## Human plasma proteins captured by Streptococcus pyogenes streptolysin O versus a GFP control bait (undiluted plasma, DIA)

Streptolysin O (SLO) is a cholesterol-dependent pore-forming toxin secreted by group A Streptococcus (Streptococcus pyogenes). Recombinant SLO carrying an N-terminal affinity tag was immobilised on Strep-Tactin resin and incubated with undiluted pooled human plasma. Bound proteins were eluted with biotin and compared with those captured by a tagged GFP bait, which has no expected plasma partners.

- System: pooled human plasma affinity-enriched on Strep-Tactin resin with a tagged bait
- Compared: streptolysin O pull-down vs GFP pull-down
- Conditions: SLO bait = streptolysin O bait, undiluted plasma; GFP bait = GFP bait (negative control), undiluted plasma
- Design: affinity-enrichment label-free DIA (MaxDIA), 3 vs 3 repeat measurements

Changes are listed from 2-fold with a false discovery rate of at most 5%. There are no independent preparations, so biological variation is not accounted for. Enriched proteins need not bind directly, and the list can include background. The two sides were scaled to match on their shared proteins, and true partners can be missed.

Of 111 proteins compared, 36 were enriched.

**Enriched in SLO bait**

| symbol | accession | description | fold | consistent replicates |
| --- | --- | --- | --- | --- |
| C8A | P07357 | Complement component C8 alpha chain | 240× | 3/3 |
| C1QA | P02745 | Complement C1q subcomponent subunit A | 75× | 3/3 |
| C4B | P0C0L5 | Complement C4-B | 42× | 3/3 |
| IGHG1 | P01857 | Immunoglobulin heavy constant gamma 1 | 27× | 3/3 |
| IGLC3/IGLC2/IGLC6 | P0DOY3 | Immunoglobulin lambda constant 3 | 25× | 3/3 |
| IGHG4 | P01861 | Immunoglobulin heavy constant gamma 4 | 16× | 3/3 |
| IGKC | P01834 | Immunoglobulin kappa constant | 15× | 3/3 |
| SERPING1 | P05155 | Plasma protease C1 inhibitor | 14× | 3/3 |
| IGKV3-15/IGKV3-7/IGKV3D-7 | P01624 | Immunoglobulin kappa variable 3-15 | 13× | 3/3 |
| IGKV3D-11/IGKV3-11 | A0A0A0MRZ8 | Immunoglobulin kappa variable 3D-11 | 13× | 3/3 |
| IGLL5/IGLC1 | B9A064 | Immunoglobulin lambda-like polypeptide 5 | 13× | 3/3 |
| IGLV3-21 | P80748 | Immunoglobulin lambda variable 3-21 | 9.9× | 3/3 |
| IGHA1 | P01876 | Immunoglobulin heavy constant alpha 1 | 9.7× | 3/3 |
| C3 | P01024 | Complement C3 | 9.4× | 3/3 |
| IGKV3-20 | P01619 | Immunoglobulin kappa variable 3-20 | 7.1× | 3/3 |
| IGHV4-38-2/IGHV4-30-4/IGHV4-61/… | P0DP08 | Immunoglobulin heavy variable 4-38-2 | 7.1× | 3/3 |
| C4A | P0C0L4 | Complement C4-A | 5.4× | 3/3 |
| IGHV3-7/IGHV3-21/IGHV3-48/… | P01780 | Immunoglobulin heavy variable 3-7 | 5.3× | 3/3 |
| C4BPA | P04003 | C4b-binding protein alpha chain | 5.1× | 3/3 |
| IGHG3 | P01860 | Immunoglobulin heavy constant gamma 3 | 5× | 3/3 |
| IGHV4-28 | A0A0C4DH34 | Immunoglobulin heavy variable 4-28 | 4.7× | 3/3 |
| IGLV3-25 | P01717 | Immunoglobulin lambda variable 3-25 | 4.5× | 3/3 |
| APOE | P02649 | Apolipoprotein E | 4.1× | 3/3 |
| IGHV3-49 | A0A0A0MS15 | Immunoglobulin heavy variable 3-49 | 3.9× | 3/3 |
| PLG | P00747 | Plasminogen | 3.3× | 3/3 |
| C6 | P13671 | Complement component C6 | 3.3× | 3/3 |
| IGHG2 | P01859 | Immunoglobulin heavy constant gamma 2 | 3.1× | 3/3 |
| IGKV4-1 | P06312 | Immunoglobulin kappa variable 4-1 | 2.2× | 3/3 |
| CLU | P10909 | Clusterin | 2.2× | 3/3 |
| PCCA | P05165 | Propionyl-CoA carboxylase alpha chain, mitochondrial | 2× | 3/3 |

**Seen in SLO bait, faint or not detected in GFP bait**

| id | accession | name | replicates detected |
| --- | --- | --- | --- |
| IGKV2-28/IGKV2-40/IGKV2D-28/… | A0A075B6P5 | Immunoglobulin kappa variable 2-28 | 3/3 |
| IGLV1-47/IGLV1-44 | P01700 | Immunoglobulin lambda variable 1-47 | 3/3 |
| C1QB | P02746 | Complement C1q subcomponent subunit B | 3/3 |
| IGLV3-27 | P01718 | Immunoglobulin lambda variable 3-27 | 3/3 |
| IGHV1-3/IGHV1-8/IGHV1-69D/… | A0A0C4DH29 | Immunoglobulin heavy variable 1-3 | 3/3 |
| A0A0G2JRQ6 | A0A0G2JRQ6 | Ig-like domain-containing protein | 3/3 |

Complement proteins (C8 alpha, C1q, C4, C3) and immunoglobulin chains dominate the enriched proteins. Pooled plasma from healthy donors contains IgG against streptococcal antigens, and IgG bound to the bait can recruit classical-pathway complement through C1q. Much of this antibody and complement signal is also captured by another streptococcal bait, C5a peptidase, so it is not unique to SLO; plasminogen (3.3-fold) and apolipoprotein E (4.1-fold) are also higher.